GRM3 – Metabotropic glutamate receptor 3, Macaca fascicularis

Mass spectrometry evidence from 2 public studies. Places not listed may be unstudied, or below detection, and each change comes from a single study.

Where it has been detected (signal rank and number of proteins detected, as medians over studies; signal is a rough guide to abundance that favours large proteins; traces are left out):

- cerebral cortex  #1200 of 5300 (1 study)
- spinal cord  #2600 of 5200 (1 study)

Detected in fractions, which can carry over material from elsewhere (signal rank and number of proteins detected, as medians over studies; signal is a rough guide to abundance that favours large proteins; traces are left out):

- cerebral cortex, synaptosomes  #1200 of 7900 (1 study)